NADP-dependent alcohol dehydrogenase 6 (ADH6), Saccharomyces cerevisiae [Q04894]

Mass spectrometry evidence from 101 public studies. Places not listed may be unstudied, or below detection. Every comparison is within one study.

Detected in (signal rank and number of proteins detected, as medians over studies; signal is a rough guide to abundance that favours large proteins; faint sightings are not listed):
- cultured cells | no. 430 of 2800 (93 studies, middle half 330 to 610)
- colonies | no. 530 of 2500 (1 study)
- meiotic cells | no. 860 of 2600 (1 study)

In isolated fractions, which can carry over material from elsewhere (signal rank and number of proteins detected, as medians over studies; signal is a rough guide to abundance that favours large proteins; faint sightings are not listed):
- cultured cells, soluble fraction | no. 310 of 2200 (4 studies, 160 to 370)
- cultured cells, cytosol | no. 360 of 2600 (1 study)
- cultured cells, polysome fraction F2 (disomes) | no. 220 of 920 (1 study)
- cultured cells, polysome fraction F3 | no. 230 of 840 (1 study)
- cultured cells, polysome fraction F4 | no. 240 of 810 (1 study)
- cultured cells, monosome fraction F1 | no. 280 of 1000 (1 study)
- cultured cells, chromatin | no. 840 of 4000 (1 study)
- cultured cells, nucleus | no. 880 of 3400 (1 study)

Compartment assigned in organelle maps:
- cytosol | yeast cells

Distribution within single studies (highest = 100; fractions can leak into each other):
- fractions of cultured cells: whole 100, crude membranes 13, carbonate-washed membranes 4
- fractions of cultured cells: cytosol 100, 3,000 g pellet 24, 1,000 g pellet 22, 24,000 g pellet 21, down to 78,000 g pellet 3

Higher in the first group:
- whi2 deletion vs wild type, in Saccharomyces cerevisiae P1 strain colonies grown 4 days on GMA medium: 2.5× (n=3)
- psr1 psr2 double deletion vs wild type, in Saccharomyces cerevisiae P1 strain colonies grown 4 days on GMA medium: 3× (n=3)
- Zeocin vs untreated, in wild-type cells, in chromatin fraction of alpha-factor G1-arrested Saccharomyces cerevisiae cells: 1.4× (n=3)
- Hsf1 depletion with Msn2/Msn4 deletion vs wild type, at 37 °C for 60 min, in Saccharomyces cerevisiae cells: 2.6× (n=3)
- Hsf1 depletion with Msn2/Msn4 deletion vs wild type, at 42 °C for 60 min, in Saccharomyces cerevisiae cells: 1.6× (n=3)
- 30 min recovery vs YPE growth, wild type, in Saccharomyces cerevisiae cells: 1.5× (n=3)
- 2 h recovery vs YPE growth, wild type, in Saccharomyces cerevisiae cells: 1.5× (n=3)
- H2O2 (0.4 mM, 1 h) vs unstressed, eIF4G1-only strain, in Saccharomyces cerevisiae homogenic eIF4G1-only strain cells grown in SCD medium: 1.6× (n=4)
- pho81 deletion vs wild type, both under phosphate starvation, in Saccharomyces cerevisiae W303-derived yeast cells: 1.6× (n=3)
- atg13 pho81 double deletion vs wild type, both under phosphate starvation, in Saccharomyces cerevisiae W303-derived yeast cells: 1.6× (n=3)
- desiccated and rehydrated soluble fraction vs total lysate, in clarified lysate of Saccharomyces cerevisiae BY4742 cells from log-phase culture: 2.3× (n=3)
- prior heat shock vs no heat shock, 1 h glucose starvation, in haploid Saccharomyces cerevisiae cells grown in SCD medium: 1.6× (n=4)

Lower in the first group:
- nitrogen limitation (C/N 30) vs carbon limitation, in Saccharomyces cerevisiae chemostat cultures at dilution rate 0.2 per hour: 2× (n=2)
- nitrogen limitation (C/N 50) vs carbon limitation, in Saccharomyces cerevisiae chemostat cultures at dilution rate 0.2 per hour: 2× (n=2)
- ethanol vs glucose as carbon source, wild type, in Saccharomyces cerevisiae cells: 1.9× (n=4)

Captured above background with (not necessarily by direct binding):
- Tom6 wild-type trap-peptide pull-down vs cysteine-blocked control beads, in pull-downs with peptide-coupled SulfoLink beads from cytosolic fractions of Saccharomyces cerevisiae grown on glycerol medium: 4.3× (n=3)
- Tom6 Pfa trap-peptide pull-down vs cysteine-blocked control beads, in pull-downs with peptide-coupled SulfoLink beads from cytosolic fractions of Saccharomyces cerevisiae grown on glycerol medium: 4.5× (n=3)

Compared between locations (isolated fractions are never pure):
- Elo3-isolated ER membranes vs whole cell lysate, in Saccharomyces cerevisiae cells expressing Elo3 bait grown in SCD complete medium: 5.6× lower (n=3)
- Rtn1-isolated ER membranes vs whole cell lysate, in Saccharomyces cerevisiae cells expressing Rtn1 bait grown in SCD complete medium: 7.6× lower (n=3)

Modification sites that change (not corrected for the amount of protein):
- S210 phosphorylation (Q04894): nitrogen starvation vs exponential growth, wild type, in Saccharomyces cerevisiae wild-type cells grown in synthetic dextrose complete medium: 1.7× lower (n=6)